Glutathione S-transferase A4 (Gsta4), Mus musculus [P24472] (entries 1 to 202 of 405)

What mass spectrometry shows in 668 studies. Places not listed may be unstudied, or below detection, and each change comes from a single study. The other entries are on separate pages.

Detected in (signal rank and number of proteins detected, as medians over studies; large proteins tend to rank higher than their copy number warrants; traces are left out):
- stomach: no. 39 of 7700 (3 studies, 22 to 370)
- tear fluid: no. 23 of 1300 (2 studies, 19 to 27)
- urinary catheter (Mus musculus with Enterococcus faecalis): no. 8 of 140 (1 study)
- trachea: no. 26 of 1300 (1 study)
- cornea: no. 26 of 1000 (2 studies, 24 to 29)
- cornea (Mus musculus with Homo sapiens): no. 33 of 830 (1 study)
- kidney (Mus musculus with Mouse kidney parvovirus): no. 70 of 2100 (1 study)
- late 1-cell embryo: no. 120 of 5200 (2 studies, 100 to 130)
- late 2-cell embryo: no. 120 of 5200 (2 studies, 110 to 130)
- CGR8 cells: no. 130 of 6000 (1 study)
- gastric epithelial cells: no. 130 of 4400 (1 study)
- podocytes: no. 130 of 3500 (1 study)
- morula: no. 110 of 2400 (4 studies, 98 to 160)
- pancreatic cancer cells: no. 200 of 7100 (1 study)
- oocytes and preimplantation embryos: no. 120 of 2600 (1 study)
- pluripotent stem cells: no. 200 of 7000 (1 study)
- saliva: no. 130 of 2700 (1 study)
- metaphase II oocytes: no. 100 of 1600 (1 study)
- testis: no. 180 of 4800 (10 studies, middle half 100 to 270)
- glomeruli: no. 280 of 9700 (1 study)
- pancreatic cancer organoids: no. 200 of 5100 (1 study)
- gastruloids: no. 210 of 5000 (1 study)
- brain endothelial cells: no. 180 of 3700 (6 studies, 110 to 280)
- intestine: no. 240 of 6000 (4 studies, 160 to 1200)
- 4-cell embryo: no. 130 of 1700 (4 studies, 76 to 330)
- 8-cell embryo: no. 130 of 1900 (4 studies, 83 to 340)
- blastocyst: no. 210 of 4200 (5 studies, 130 to 730)
- kidney glomerulus: no. 310 of 8800 (1 study)
- MII oocytes: no. 210 of 3800 (4 studies, 120 to 370)
- cortical cultures: no. 220 of 4200 (1 study)
- reprogrammed hepatocytes: no. 210 of 3800 (1 study)
- cochlea: no. 130 of 1300 (1 study)
- cortical cultures (Mus musculus with Human alphaherpesvirus 1): no. 240 of 4100 (1 study)
- cultured microglia: no. 340 of 7000 (1 study)
- right atrium: no. 340 of 5500 (2 studies, 190 to 500)
- left atrium: no. 350 of 5300 (2 studies, 180 to 510)
- embryonic stem cells: no. 340 of 4900 (26 studies, middle half 240 to 520)
- orthotopic ovarian tumor: no. 150 of 930 (1 study)
- germinal vesicle oocytes: no. 310 of 3800 (2 studies, 92 to 530)
- C2C12 cells: no. 400 of 6100 (2 studies, 210 to 590)
- left ventricle: no. 350 of 4700 (6 studies, 220 to 570)
- 1-cell embryo: no. 240 of 2000 (2 studies, 91 to 390)
- bronchoalveolar lavage fluid: no. 140 of 690 (4 studies, 65 to 200)
- 2-cell embryo: no. 240 of 1800 (2 studies, 86 to 380)
- right ventricle: no. 390 of 4800 (4 studies, 230 to 590)
- LM3 cells: no. 440 of 5800 (1 study)
- midbrain: no. 420 of 5100 (1 study)
- oocytes: no. 280 of 2000 (7 studies, 130 to 4000)
- MEF cells: no. 440 of 5100 (1 study)
- adipose tissue: no. 510 of 6500 (1 study)
- cancer-associated fibroblasts: no. 480 of 5500 (1 study)
- alveolar type 2 cells: no. 400 of 3700 (1 study)
- type II pneumocytes: no. 260 of 1600 (1 study)
- lung: no. 470 of 5000 (21 studies, middle half 330 to 850)
- forebrain: no. 460 of 4700 (2 studies, 290 to 620)
- spinal cord: no. 390 of 3300 (6 studies, 290 to 1100)
- C2C12 myoblasts: no. 290 of 1700 (1 study)
- hypothalamus: no. 440 of 3900 (9 studies, middle half 320 to 650)
- peripheral nerve: no. 390 of 2900 (1 study)
- intestinal organoids: no. 510 of 4600 (3 studies, 280 to 790)
- cerebrospinal fluid: no. 330 of 1800 (3 studies, 320 to 610)
- circle of Willis: no. 480 of 4000 (1 study)
- ovary: no. 640 of 6900 (2 studies)
- glomerulus: no. 500 of 4200 (5 studies, 200 to 690)
- tenocytes: no. 630 of 6200 (1 study)
- heart: no. 470 of 3400 (35 studies, middle half 360 to 730)
- small cell lung cancer cells: no. 610 of 5700 (1 study)
- heart infarct border zone: no. 440 of 2900 (1 study)
- liver: no. 560 of 4500 (92 studies, middle half 430 to 820)
- colon (Mus musculus with Citrobacter rodentium): no. 580 of 4700 (1 study)
- astrocytes: no. 710 of 6800 (2 studies, 700 to 720)
- jejunum: no. 590 of 4500 (4 studies, 77 to 840)
- retinal progenitor cells: no. 610 of 4700 (1 study)
- neural retina: no. 700 of 6200 (2 studies, 550 to 840)
- blood myeloid cells: no. 700 of 6000 (1 study)
- iKras PDAC cells: no. 650 of 5100 (1 study)
- spermatogonia: no. 710 of 5900 (2 studies, 570 to 840)
- muscle-tendon junction: no. 550 of 3400 (1 study)
- brown adipose tissue: no. 590 of 3800 (12 studies, middle half 510 to 720)
- lung adenocarcinoma cells: no. 710 of 5500 (1 study)
- extensor digitorum longus muscle: no. 560 of 3400 (2 studies, 430 to 690)
- soleus muscle: no. 570 of 3500 (8 studies, middle half 480 to 620)
- suprachiasmatic nucleus: no. 390 of 1500 (1 study)
- cerebellum: no. 580 of 3400 (11 studies, middle half 430 to 780)
- neocortex: no. 730 of 5100 (1 study)
- cortico-hippocampal neurons: no. 630 of 3800 (1 study)
- gonadal adipose tissue: no. 820 of 6400 (1 study)
- cortical GFP-negative cells: no. 650 of 3900 (2 studies, 530 to 780)
- subcutaneous adipose tissue: no. 830 of 6200 (2 studies, 520 to 1100)
- kidney: no. 740 of 4600 (27 studies, middle half 260 to 1000)
- mesangial cells: no. 650 of 3500 (1 study)
- prostate: no. 610 of 3100 (2 studies, 530 to 690)
- hippocampus: no. 720 of 4100 (45 studies, middle half 520 to 1200)
- striatum: no. 780 of 4700 (9 studies, middle half 730 to 1200)
- head: no. 870 of 5800 (1 study)
- heart left ventricle: no. 590 of 2500 (8 studies, middle half 530 to 640)
- large intestine: no. 1000 of 7300 (1 study)
- somites: no. 1100 of 7500 (1 study)
- splenic red pulp macrophages: no. 970 of 6400 (1 study)
- kidney tubules: no. 950 of 6100 (2 studies, 870 to 1000)
- blood serum: no. 280 of 520 (1 study)
- thalamus: no. 880 of 5200 (2 studies, 750 to 1000)
- sciatic nerve: no. 910 of 5500 (6 studies, 500 to 1400)
- cardiomyocytes: no. 520 of 1800 (3 studies, 410 to 800)
- anterior presomitic mesoderm: no. 1100 of 7500 (1 study)
- visceral adipose tissue: no. 1000 of 6300 (2 studies, 650 to 1300)
- EpH4 cells: no. 540 of 1800 (1 study)
- brainstem: no. 900 of 5000 (2 studies, 580 to 1200)
- AML12 cells: no. 800 of 3900 (2 studies, 410 to 1200)
- cecum: no. 830 of 4200 (1 study)
- cortex: no. 740 of 3400 (4 studies, 230 to 1500)
- subcutaneous white adipose tissue: no. 1000 of 5900 (2 studies, 980 to 1100)
- corpus callosum: no. 980 of 5100 (2 studies, 900 to 1100)
- proximal colon: no. 1100 of 5900 (1 study)
- C2C12 myotubes: no. 850 of 3800 (3 studies, 640 to 3300)
- rectus femoris muscle: no. 720 of 2700 (1 study)
- brain: no. 960 of 4700 (44 studies, middle half 660 to 1400)
- posterior presomitic mesoderm: no. 1200 of 7400 (1 study)
- submandibular gland: no. 880 of 3900 (1 study)
- cultured hippocampal neurons: no. 940 of 4400 (1 study)
- cerebral microvessels: no. 690 of 2300 (1 study)
- quadriceps muscle: no. 800 of 3100 (3 studies, 710 to 1600)
- full-grown oocytes: no. 810 of 3200 (2 studies, 410 to 1200)
- embryo: no. 1100 of 5400 (2 studies, 160 to 2000)
- medial prefrontal cortex: no. 730 of 2400 (1 study)
- Th17 cells: no. 1200 of 6000 (1 study)
- blood plasma: no. 580 of 1400 (3 studies, 540 to 1400)
- gastrocnemius muscle: no. 800 of 2700 (5 studies, 690 to 1600)
- cortical astrocytes: no. 960 of 3900 (2 studies, 780 to 1100)
- colon crypt stem cells: no. 620 of 1600 (1 study)
- retina: no. 870 of 3100 (15 studies, middle half 650 to 1100)
- ventral tegmental area: no. 890 of 3200 (1 study)
- lung fibroblasts: no. 1300 of 7100 (1 study)
- small intestine: no. 1100 of 5200 (3 studies, 190 to 2600)
- intestinal epithelial cells: no. 1400 of 7300 (1 study)
- mini-oocytes: no. 1200 of 6000 (1 study)
- NIH-3T3 cells: no. 1100 of 4600 (8 studies, middle half 550 to 1500)
- colon: no. 940 of 3400 (11 studies, middle half 550 to 1200)
- ventral mesencephalon: no. 620 of 1500 (1 study)
- pancreatic epithelial cells: no. 1200 of 5400 (1 study)
- granulosa cells: no. 940 of 3200 (1 study)
- hepatocytes: no. 1200 of 4900 (4 studies, 280 to 2100)
- lens fiber cells: no. 800 of 2300 (1 study)
- primary myoblasts: no. 1300 of 6000 (1 study)
- cerebral cortex: no. 1200 of 4800 (14 studies, middle half 790 to 1800)
- epididymal white adipose tissue: no. 1200 of 4600 (4 studies, 420 to 2100)
- medial forebrain bundle: no. 680 of 1500 (1 study)
- tibialis anterior muscle: no. 790 of 2000 (3 studies, 730 to 2000)
- CLU177 cells: no. 1100 of 4100 (1 study)
- lung tumor-derived cells: no. 760 of 1800 (1 study)
- spermatocytes: no. 1500 of 7000 (1 study)
- hippocampal graft (Homo sapiens with Mus musculus): no. 1600 of 7600 (1 study)
- prefrontal cortex: no. 1400 of 5600 (4 studies, 1300 to 1500)
- dorsal root ganglion: no. 1600 of 7900 (3 studies, 1400 to 2900)
- neural stem cells: no. 1100 of 3600 (4 studies, 380 to 1900)
- flexor digitorum brevis muscle: no. 780 of 1700 (1 study)
- sublingual gland: no. 1200 of 3900 (1 study)
- nucleus accumbens: no. 830 of 1900 (3 studies, 830 to 880)
- skeletal muscle: no. 1100 of 3300 (13 studies, middle half 640 to 1400)
- MPC3 cells: no. 980 of 2500 (1 study)
- spinal cord stem cell cultures: no. 1400 of 4900 (1 study)
- thoracic aorta: no. 1700 of 7900 (1 study)
- sperm: no. 1200 of 3800 (2 studies, 1000 to 1400)
- tendon: no. 1100 of 3000 (2 studies, 850 to 1300)
- gonadal white adipose tissue: no. 650 of 1000 (1 study)
- LLC cells: no. 1500 of 5500 (1 study)
- colonic mucus: no. 790 of 1500 (1 study)
- colon absorptive progenitor cells: no. 840 of 1600 (1 study)
- frontal cortex: no. 1100 of 2800 (2 studies, 900 to 1300)
- hippocampal CA pyramidal cell layer: no. 1300 of 3800 (1 study)
- abscess interface (Mus musculus with Staphylococcus aureus): no. 970 of 2200 (1 study)
- motor cortex: no. 960 of 2100 (1 study)
- dentate gyrus granule cell layer: no. 1300 of 3700 (1 study)
- hippocampal slice culture: no. 900 of 1800 (1 study)
- Paneth cells: no. 1500 of 4600 (1 study)
- round spermatids: no. 1700 of 6100 (2 studies, 1100 to 2300)
- kidney cortex: no. 890 of 1700 (1 study)
- thymus: no. 2000 of 7900 (2 studies, 1900 to 2000)
- microglia: no. 1700 of 5600 (8 studies, middle half 810 to 2500)
- embryo head: no. 2000 of 7400 (1 study)
- cardiac outflow tract: no. 1800 of 6200 (1 study)
- urine: no. 1000 of 2000 (1 study)
- embryonic fibroblasts: no. 1800 of 5900 (14 studies, middle half 1400 to 2600)
- inhibitory forebrain neurons: no. 1400 of 3800 (1 study)
- tail tendon: no. 1100 of 2300 (1 study)
- olfactory bulb: no. 1400 of 3200 (2 studies, 390 to 2300)
- paw skin: no. 2000 of 6900 (2 studies, 1900 to 2100)
- triceps brachii muscle: no. 1100 of 2000 (1 study)
- distal colon: no. 1900 of 6000 (1 study)
- RIL-175 cells: no. 1100 of 1900 (1 study)
- B16 cells: no. 1800 of 5600 (1 study)
- lung tumor: no. 1700 of 5000 (2 studies, 1400 to 2100)
- colon enterocytes: no. 950 of 1500 (1 study)
- spinal cord neural stem cells: no. 1800 of 5400 (1 study)
- lens: no. 1400 of 3100 (2 studies, 1300 to 1500)
- Paneth cells (Mus musculus with Salmonella enterica): no. 1700 of 4600 (1 study)
- muscle: no. 1500 of 3500 (1 study)
- caudate putamen: no. 1000 of 1500 (1 study)
- Hepa 1-6 cells: no. 2100 of 6100 (2 studies, 1600 to 2600)
- spleen: no. 2400 of 8100 (7 studies, 640 to 3000)
- reticulocytes: no. 1200 of 2000 (1 study)
- forebrain excitatory neurons: no. 1900 of 4700 (1 study)